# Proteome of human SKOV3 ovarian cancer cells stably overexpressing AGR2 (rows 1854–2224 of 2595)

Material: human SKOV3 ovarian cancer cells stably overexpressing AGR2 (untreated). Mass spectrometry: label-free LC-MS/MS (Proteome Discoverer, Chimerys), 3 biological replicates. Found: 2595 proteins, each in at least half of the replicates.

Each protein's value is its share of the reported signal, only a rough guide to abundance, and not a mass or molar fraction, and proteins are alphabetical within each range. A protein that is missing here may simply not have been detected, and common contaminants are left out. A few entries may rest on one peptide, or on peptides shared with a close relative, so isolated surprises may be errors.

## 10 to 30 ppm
- A1BG – Alpha-1B-glycoprotein
- AAMDC – Mth938 domain-containing protein
- AAMP – Angio-associated migratory cell protein
- AAR2 – Protein AAR2 homolog
- ACAD9 – Complex I assembly factor ACAD9, mitochondrial
- ACOT13 – Acyl-coenzyme A thioesterase 13
- ADISSP – Adipose-secreted signaling protein
- AFDN – Afadin
- AK6 – Adenylate kinase isoenzyme 6
- ALDH5A1 – Succinate-semialdehyde dehydrogenase, mitochondrial
- ALG1 – Chitobiosyldiphosphodolichol beta-mannosyltransferase
- AP2A2 – AP-2 complex subunit alpha-2
- APPL1 – DCC-interacting protein 13-alpha
- ARFGAP1 – ADP-ribosylation factor GTPase-activating protein 1
- ARFGAP3 – ADP-ribosylation factor GTPase-activating protein 3
- ARL1 – ADP-ribosylation factor-like protein 1
- ARL2BP – ADP-ribosylation factor-like protein 2-binding protein
- ATG16L1 – Autophagy-related protein 16-1
- ATG4B – Cysteine protease ATG4B
- ATP5MF – ATP synthase F(0) complex subunit f, mitochondrial
- ATP6V1G1 – V-type proton ATPase subunit G 1
- BACC1 – BPTF-associated chromatin complex component 1
- BCL2L1 – Bcl-2-like protein 1
- BPNT1 – 3'(2'),5'-bisphosphate nucleotidase 1
- BRI3BP – BRI3-binding protein
- BROX – BRO1 domain-containing protein BROX
- C11orf68 – UPF0696 protein C11orf68
- CALCOCO2 – Calcium-binding and coiled-coil domain-containing protein 2
- CAP2 – Adenylyl cyclase-associated protein 2
- CASP8 – Caspase-8
- CBL – E3 ubiquitin-protein ligase CBL
- CD276 – CD276 antigen
- CD46 – Membrane cofactor protein
- CD81 – CD81 antigen
- CDC73 – Parafibromin
- CFDP1 – Craniofacial development protein 1
- CHID1 – Chitinase domain-containing protein 1
- CHMP6 – Charged multivesicular body protein 6
- CIAO1 – Probable cytosolic iron-sulfur protein assembly protein CIAO1
- CKS2 – Cyclin-dependent kinases regulatory subunit 2
- CLCC1 – Chloride channel CLIC-like protein 1
- CLNS1A – Methylosome subunit pICln
- CMC2 – COX assembly mitochondrial protein 2 homolog
- CNOT3 – CCR4-NOT transcription complex subunit 3
- COA3 – Cytochrome c oxidase assembly factor 3 homolog, mitochondrial
- COASY – Bifunctional coenzyme A synthase
- COL12A1 – Collagen alpha-1(XII) chain
- COMMD3 – COMM domain-containing protein 3
- COMMD4 – COMM domain-containing protein 4
- COPS7B – COP9 signalosome complex subunit 7b
- COPS8 – COP9 signalosome complex subunit 8
- COX17 – Cytochrome c oxidase copper chaperone
- COX5B – Cytochrome c oxidase subunit 5B, mitochondrial
- COX6B1 – Cytochrome c oxidase subunit 6B1
- CPNE2 – Copine-2
- CTNNBL1 – Beta-catenin-like protein 1
- CUL1 – Cullin-1
- CUL5 – Cullin-5
- CUTA – Protein CutA
- DAD1 – Dolichyl-diphosphooligosaccharide--protein glycosyltransferase subunit DAD1
- DAP3 – Small ribosomal subunit protein mS29
- DDI2 – Protein DDI1 homolog 2
- DDRGK1 – DDRGK domain-containing protein 1
- DIMT1 – Dimethyladenosine transferase
- DIS3 – Exosome complex exonuclease RRP44
- DNAAF10 – Dynein axonemal assembly factor 10
- DNAAF5 – Dynein axonemal assembly factor 5
- DNAJC10 – DnaJ homolog subfamily C member 10
- ELOVL1 – Very long chain fatty acid elongase 1
- EMC10 – ER membrane protein complex subunit 10
- ERBIN – Erbin
- EXOC7 – Exocyst complex component 7
- FASTKD5 – FAST kinase domain-containing protein 5, mitochondrial
- FHIP2A – FHF complex subunit HOOK interacting protein 2A
- FLYWCH2 – FLYWCH family member 2
- GALNT7 – N-acetylgalactosaminyltransferase 7
- GBA1 – Lysosomal acid glucosylceramidase
- GEMIN5 – Gem-associated protein 5
- GGCT – Gamma-glutamylcyclotransferase
- GINS3 – DNA replication complex GINS protein PSF3
- GNA11 – Guanine nucleotide-binding protein subunit alpha-11
- GNA13 – Guanine nucleotide-binding protein subunit alpha-13
- GNAI2 – Guanine nucleotide-binding protein G(i) subunit alpha-2
- GNE – Bifunctional UDP-N-acetylglucosamine 2-epimerase/N-acetylmannosamine kinase
- GNL3 – Guanine nucleotide-binding protein-like 3
- GNPDA1 – Glucosamine-6-phosphate deaminase 1
- GPD2 – Glycerol-3-phosphate dehydrogenase, mitochondrial
- HBS1L – HBS1-like protein
- HDHD5 – Haloacid dehalogenase-like hydrolase domain-containing 5
- HEXB – Beta-hexosaminidase subunit beta
- HLA-B – HLA class I histocompatibility antigen, B alpha chain
- HLA-C – HLA class I histocompatibility antigen, C alpha chain
- HMBS – Porphobilinogen deaminase
- HMGCL – Hydroxymethylglutaryl-CoA lyase, mitochondrial
- HP1BP3 – Heterochromatin protein 1-binding protein 3
- HSD17B12 – Very-long-chain 3-oxoacyl-CoA reductase
- HSP90AB4P – Putative heat shock protein HSP 90-beta 4
- HSPA14 – Heat shock 70 kDa protein 14
- HSPA4L – Heat shock 70 kDa protein 4L
- IFI35 – Interferon-induced 35 kDa protein
- IRGQ – Immunity-related GTPase family Q protein
- ITGA6 – Integrin alpha-6
- KIFBP – KIF-binding protein
- KPNA3 – Importin subunit alpha-4
- KTI12 – Protein KTI12 homolog
- LARP4B – La-related protein 4B
- LBR – Delta(14)-sterol reductase LBR
- LCLAT1 – Lysocardiolipin acyltransferase 1
- LIG1 – DNA ligase 1
- LPCAT1 – Lysophosphatidylcholine acyltransferase 1
- LSM1 – U6 snRNA-associated Sm-like protein LSm1
- LSM12 – Protein LSM12
- MAIP1 – m-AAA protease-interacting protein 1, mitochondrial
- MED15 – Mediator of RNA polymerase II transcription subunit 15
- MISP – Mitotic interactor and substrate of PLK1
- MMUT – Methylmalonyl-CoA mutase, mitochondrial
- MPST – 3-mercaptopyruvate sulfurtransferase
- MRE11 – Double-strand break repair protein MRE11
- MRPL17 – Large ribosomal subunit protein bL17m
- MRPL24 – Large ribosomal subunit protein uL24m
- MRPL43 – Large ribosomal subunit protein mL43
- MRPL45 – Large ribosomal subunit protein mL45
- MRPL47 – Large ribosomal subunit protein uL29m
- MRPS18A – Large ribosomal subunit protein mL66
- MRPS22 – Small ribosomal subunit protein mS22
- MRPS23 – Small ribosomal subunit protein mS23
- MRPS6 – Small ribosomal subunit protein bS6m
- MRPS7 – Small ribosomal subunit protein uS7m
- MT-CO2 – Cytochrome c oxidase subunit 2
- MYO6 – Unconventional myosin-VI
- NCLN – BOS complex subunit NCLN
- NDUFAF2 – NADH dehydrogenase [ubiquinone] 1 alpha subcomplex assembly factor 2
- NF2 – Merlin
- NFKB1 – Nuclear factor NF-kappa-B p105 subunit
- NFU1 – NFU1 iron-sulfur cluster scaffold homolog, mitochondrial
- NHERF1 – Na(+)/H(+) exchange regulatory cofactor NHE-RF1
- NHLRC2 – NHL repeat-containing protein 2
- NHSL3 – NHS-like protein 3
- NIF3L1 – NIF3-like protein 1
- NIT1 – Deaminated glutathione amidase
- NMI – N-myc-interactor
- NUBP1 – Cytosolic Fe-S cluster assembly factor NUBP1
- NUP133 – Nuclear pore complex protein Nup133
- NUP54 – Nucleoporin p54
- NUP85 – Nuclear pore complex protein Nup85
- OGDH – 2-oxoglutarate dehydrogenase complex component E1
- OSBPL11 – Oxysterol-binding protein-related protein 11
- OSBPL8 – Oxysterol-binding protein-related protein 8
- OSTC – Oligosaccharyltransferase complex subunit OSTC
- PACSIN3 – Protein kinase C and casein kinase substrate in neurons protein 3
- PAX8 – Paired box protein Pax-8
- PBDC1 – Protein PBDC1
- PCID2 – PCI domain-containing protein 2
- PDE12 – 2',5'-phosphodiesterase 12
- PFDN4 – Prefoldin subunit 4
- PLCG1 – 1-phosphatidylinositol 4,5-bisphosphate phosphodiesterase gamma-1
- POLR2B – DNA-directed RNA polymerase II subunit RPB2
- POLR2E – DNA-directed RNA polymerases I, II, and III subunit RPABC1
- POLR2L – DNA-directed RNA polymerases I, II, and III subunit RPABC5
- PPM1B – Protein phosphatase 1B
- PPP4R3A – Serine/threonine-protein phosphatase 4 regulatory subunit 3A
- PPP6R3 – Serine/threonine-protein phosphatase 6 regulatory subunit 3
- PRKACA – cAMP-dependent protein kinase catalytic subunit alpha
- PRKAG1 – 5'-AMP-activated protein kinase subunit gamma-1
- PRPF38B – Pre-mRNA-splicing factor 38B
- PRRC1 – Protein PRRC1
- PTBP3 – Polypyrimidine tract-binding protein 3
- PTPN1 – Tyrosine-protein phosphatase non-receptor type 1
- PVR – Poliovirus receptor
- RAB13 – Ras-related protein Rab-13
- RAB3GAP1 – Rab3 GTPase-activating protein catalytic subunit
- RAB5A – Ras-related protein Rab-5A
- RAB5B – Ras-related protein Rab-5B
- RABGAP1 – Rab GTPase-activating protein 1
- RABL6 – Rab-like protein 6
- RAD23A – UV excision repair protein RAD23 homolog A
- RBIS – Ribosomal biogenesis factor
- RBMX – RNA-binding motif protein, X chromosome
- RIDA – 2-iminobutanoate/2-iminopropanoate deaminase
- RIOX1 – Ribosomal oxygenase 1
- RNMT – mRNA cap guanine-N(7) methyltransferase
- RPL26L1 – Ribosomal protein uL24-like
- RPS6KA1 – Ribosomal protein S6 kinase alpha-1
- RPS6KA3 – Ribosomal protein S6 kinase alpha-3
- RRP1 – Ribosomal RNA processing protein 1 homolog A
- RTF1 – RNA polymerase-associated protein RTF1 homolog
- SCRIB – Protein scribble homolog
- SEC11A – Signal peptidase complex catalytic subunit SEC11A
- SKIC3 – Superkiller complex protein 3
- SKIC8 – Superkiller complex protein 8
- SLAIN2 – SLAIN motif-containing protein 2
- SLBP – Histone RNA hairpin-binding protein
- SLC2A1 – Solute carrier family 2, facilitated glucose transporter member 1
- SLC35B2 – Adenosine 3'-phospho 5'-phosphosulfate transporter 1
- SMYD5 – Protein-lysine N-trimethyltransferase SMYD5
- SORBS3 – Vinexin
- SSNA1 – Microtubule nucleation factor SSNA1
- STAMBP – STAM-binding protein
- STAU2 – Double-stranded RNA-binding protein Staufen homolog 2
- STX7 – Syntaxin-7
- STXBP2 – Syntaxin-binding protein 2
- SYPL1 – Synaptophysin-like protein 1
- TACO1 – Translational activator of cytochrome c oxidase 1
- TATDN1 – Deoxyribonuclease TATDN1
- TBC1D15 – TBC1 domain family member 15
- TBC1D5 – TBC1 domain family member 5
- TBCE – Tubulin-specific chaperone E
- TCOF1 – Treacle protein
- TGOLN2 – Trans-Golgi network integral membrane protein 2
- TNPO3 – Transportin-3
- TOR1AIP2 – Torsin-1A-interacting protein 2
- TRAPPC5 – Trafficking protein particle complex subunit 5
- TRIP10 – Cdc42-interacting protein 4
- TRIP6 – Thyroid receptor-interacting protein 6
- UBE2S – Ubiquitin-conjugating enzyme E2 S
- UBE3A – Ubiquitin-protein ligase E3A
- UBR7 – Putative E3 ubiquitin-protein ligase UBR7
- VAMP3 – Vesicle-associated membrane protein 3
- VRK1 – Serine/threonine-protein kinase VRK1
- YKT6 – Synaptobrevin homolog YKT6
- YTHDF3 – YTH domain-containing family protein 3
- ZFP36L1 – mRNA decay activator protein ZFP36L1
- ZNF330 – Zinc finger protein 330
- ZW10 – Centromere/kinetochore protein zw10 homolog

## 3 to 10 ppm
- ABCF3 – ATP-binding cassette sub-family F member 3
- ACADSB – Short/branched chain specific acyl-CoA dehydrogenase, mitochondrial
- ADO – 2-aminoethanethiol dioxygenase
- AP3M1 – AP-3 complex subunit mu-1
- ARL2 – ADP-ribosylation factor-like protein 2
- ASPSCR1 – Tether containing UBX domain for GLUT4
- BDH2 – Dehydrogenase/reductase SDR family member 6
- CCDC43 – Coiled-coil domain-containing protein 43
- CD2BP2 – CD2 antigen cytoplasmic tail-binding protein 2
- CDK11B – Cyclin-dependent kinase 11B
- CLASP1 – CLIP-associating protein 1
- CMTR1 – Cap-specific mRNA (nucleoside-2'-O-)-methyltransferase 1
- CNOT2 – CCR4-NOT transcription complex subunit 2
- COA4 – Cytochrome c oxidase assembly factor 4 homolog, mitochondrial
- COMMD8 – COMM domain-containing protein 8
- COPG2 – Coatomer subunit gamma-2
- COQ9 – Ubiquinone biosynthesis protein COQ9, mitochondrial
- CSNK1A1 – Casein kinase I isoform alpha
- DCPS – m7GpppX diphosphatase
- DDAH2 – Putative hydrolase DDAH2
- DHCR7 – 7-dehydrocholesterol reductase
- DHRS4 – Dehydrogenase/reductase SDR family member 4
- DHX29 – ATP-dependent RNA helicase DHX29
- DHX36 – ATP-dependent DNA/RNA helicase DHX36
- DKC1 – H/ACA ribonucleoprotein complex subunit DKC1
- DNAJA3 – DnaJ homolog subfamily A member 3, mitochondrial
- DNAJB12 – DnaJ homolog subfamily B member 12
- EIF4EBP1 – Eukaryotic translation initiation factor 4E-binding protein 1
- EXOC1 – Exocyst complex component 1
- EXOSC6 – Exosome complex component MTR3
- EXOSC7 – Exosome complex component RRP42
- FDFT1 – Squalene synthase
- FNTB – Protein farnesyltransferase subunit beta
- GABPA – GA-binding protein alpha chain
- GAR1 – H/ACA ribonucleoprotein complex subunit 1
- GINS2 – DNA replication complex GINS protein PSF2
- GMPR2 – GMP reductase 2
- GON7 – EKC/KEOPS complex subunit GON7
- GSTK1 – Glutathione S-transferase kappa 1
- GTF2E2 – Transcription initiation factor IIE subunit beta
- HOXB6 – Homeobox protein Hox-B6
- HTATSF1 – 17S U2 SnRNP complex component HTATSF1
- IFT25 – Intraflagellar transport protein 25 homolog
- IMPDH1 – Inosine-5'-monophosphate dehydrogenase 1
- ISOC1 – Isochorismatase domain-containing protein 1
- KIAA1143 – Uncharacterized protein KIAA1143
- KIAA2013 – Uncharacterized protein KIAA2013
- LAGE3 – EKC/KEOPS complex subunit LAGE3
- LGALS3BP – Galectin-3-binding protein
- LOXL2 – Lysyl oxidase homolog 2
- LZIC – Protein LZIC
- MAEA – E3 ubiquitin-protein transferase MAEA
- MBOAT7 – Membrane-bound acylglycerophosphatidylinositol O-acyltransferase MBOAT7
- MELK – Maternal embryonic leucine zipper kinase
- METTL26 – Methyltransferase-like 26
- MGMT – Methylated-DNA--protein-cysteine methyltransferase
- MKRN2 – E3 ubiquitin-protein ligase makorin-2
- MPRIP – Myosin phosphatase Rho-interacting protein
- MRPL18 – Large ribosomal subunit protein uL18m
- MRPL2 – Large ribosomal subunit protein uL2m
- MRPL37 – Large ribosomal subunit protein mL37
- MRPL39 – Large ribosomal subunit protein mL39
- MRPL44 – Large ribosomal subunit protein mL44
- MRPL49 – Large ribosomal subunit protein mL49
- MRPS2 – Small ribosomal subunit protein uS2m
- MTREX – Exosome RNA helicase MTR4
- MZT2B – Mitotic-spindle organizing protein 2B
- NAA25 – N-alpha-acetyltransferase 25, NatB auxiliary subunit
- NAPG – Gamma-soluble NSF attachment protein
- NARS2 – Asparaginyl-tRNA synthetase
- NDUFA4 – Cytochrome c oxidase subunit NDUFA4
- NECTIN2 – Nectin-2
- NEDD4L – E3 ubiquitin-protein ligase NEDD4-like
- NIPSNAP3A – Protein NipSnap homolog 3A
- NRAS – GTPase NRas
- NTPCR – Cancer-related nucleoside-triphosphatase
- OSGEP – tRNA N6-adenosine threonylcarbamoyltransferase
- PAPOLA – Poly(A) polymerase alpha
- PARP4 – Protein mono-ADP-ribosyltransferase PARP4
- PGAM5 – Serine/threonine-protein phosphatase PGAM5, mitochondrial
- PIH1D1 – PIH1 domain-containing protein 1
- PITPNA – Phosphatidylinositol transfer protein alpha isoform
- PKN2 – Serine/threonine-protein kinase N2
- PLEKHA1 – Pleckstrin homology domain-containing family A member 1
- PLEKHA5 – Pleckstrin homology domain-containing family A member 5
- PMM2 – Phosphomannomutase 2
- POLDIP2 – Polymerase delta-interacting protein 2
- POLR1C – DNA-directed RNA polymerases I and III subunit RPAC1
- POSTN – Periostin
- PPIE – Peptidyl-prolyl cis-trans isomerase E
- PPM1A – Protein phosphatase 1A
- PPP1R18 – Phostensin
- PPP2CA – Serine/threonine-protein phosphatase 2A catalytic subunit alpha isoform
- PRAF2 – PRA1 family protein 2
- PRPF4 – U4/U6 small nuclear ribonucleoprotein Prp4
- PTK2 – Focal adhesion kinase 1
- PUS1 – Pseudouridylate synthase 1 homolog
- RAB12 – Ras-related protein Rab-12
- RALY – RNA-binding protein Raly
- RAP2B – Ras-related protein Rap-2b
- RAVER1 – Ribonucleoprotein PTB-binding 1
- RBM26 – RNA-binding protein 26
- RER1 – Protein RER1
- RNF40 – E3 ubiquitin-protein ligase BRE1B
- RUFY1 – RUN and FYVE domain-containing protein 1
- SART1 – U4/U6.U5 tri-snRNP-associated protein 1
- SDC4 – Syndecan-4
- SDCBP – Syntenin-1
- SEC24D – Protein transport protein Sec24D
- SEC63 – Translocation protein SEC63 homolog
- SFXN1 – Sideroflexin-1
- SMAD2 – Mothers against decapentaplegic homolog 2
- SMIM12 – Small integral membrane protein 12
- SNRNP40 – U5 small nuclear ribonucleoprotein 40 kDa protein
- SNTB2 – Beta-2-syntrophin
- SPC24 – Kinetochore protein Spc24
- SPC25 – Kinetochore protein Spc25
- SPDL1 – Protein Spindly
- SPTLC2 – Serine palmitoyltransferase 2
- SRGAP1 – SLIT-ROBO Rho GTPase-activating protein 1
- SSR3 – Translocon-associated protein subunit gamma
- SUMF2 – Inactive C-alpha-formylglycine-generating enzyme 2
- SUPT4H1 – Transcription elongation factor SPT4
- SYMPK – Symplekin
- TAX1BP3 – Tax1-binding protein 3
- TBC1D13 – TBC1 domain family member 13
- TCEAL4 – Transcription elongation factor A protein-like 4
- TIMM8A – Mitochondrial import inner membrane translocase subunit Tim8 A
- TMEM205 – Transmembrane protein 205
- TMEM230 – Transmembrane protein 230
- TNPO2 – Transportin-2
- TOLLIP – Toll-interacting protein
- TP53BP1 – TP53-binding protein 1
- TRIM33 – E3 ubiquitin-protein ligase TRIM33
- TRIOBP – TRIO and F-actin-binding protein
- TRNT1 – CCA tRNA nucleotidyltransferase 1, mitochondrial
- TSNAX – Translin-associated protein X
- TSPAN14 – Tetraspanin-14
- UAP1 – UDP-N-acetylhexosamine pyrophosphorylase
- UBE2G2 – Ubiquitin-conjugating enzyme E2 G2
- UBL4A – Ubiquitin-like protein 4A
- USP47 – Ubiquitin carboxyl-terminal hydrolase 47
- USP8 – Ubiquitin carboxyl-terminal hydrolase 8
- WASHC2A – WASH complex subunit 2A
- WASHC4 – WASH complex subunit 4
- WBP11 – WW domain-binding protein 11
- ZFAND6 – AN1-type zinc finger protein 6